**Chlorocebus sabaeus Casein kinase II subunit beta (CSNK2B)**

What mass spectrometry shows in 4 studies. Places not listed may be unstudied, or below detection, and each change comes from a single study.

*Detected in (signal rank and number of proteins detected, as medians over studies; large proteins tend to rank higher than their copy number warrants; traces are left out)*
COS-7 cells: no. 980 of 7900 (1 study)
Vero E6 cells: no. 850 of 5100 (2 studies, 600 to 1100)
Vero E6 cells (Chlorocebus sabaeus with Severe acute respiratory syndrome coronavirus 2): no. 1100 of 4400 (3 studies, 510 to 1700)